Title: NAD-capped RNA hydrolase NUDT12 (NUDT12) in Gallus gallus

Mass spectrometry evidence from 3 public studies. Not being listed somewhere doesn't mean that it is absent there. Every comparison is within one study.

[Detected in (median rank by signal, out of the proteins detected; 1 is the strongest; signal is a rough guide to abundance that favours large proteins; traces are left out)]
- liver | rank 2900 of 5300 (1 study)
- bursa of Fabricius (Gallus gallus with Reticuloendotheliosis virus) | rank 3700 of 5600 (1 study)

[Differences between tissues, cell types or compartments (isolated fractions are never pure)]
- Gallus gallus embryo cells | migrasomes (trypsin) vs cell body | 1.6x higher (n=2)